Title: Gallus gallus A0A8V0X2U7 (FACT complex subunit)

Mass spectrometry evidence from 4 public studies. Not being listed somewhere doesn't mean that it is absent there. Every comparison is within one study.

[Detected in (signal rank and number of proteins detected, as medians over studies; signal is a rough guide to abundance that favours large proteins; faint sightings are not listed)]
brain — no. 1100 of 6300 (1 study)
DT40 cells — no. 960 of 4100 (1 study)
embryonic fibroblasts — no. 1000 of 2300 (1 study)
liver — no. 1900 of 5300 (1 study)

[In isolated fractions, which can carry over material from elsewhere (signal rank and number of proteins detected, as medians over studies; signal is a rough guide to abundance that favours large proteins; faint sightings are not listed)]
DT40 cells, chromatin — no. 110 of 4200 (1 study)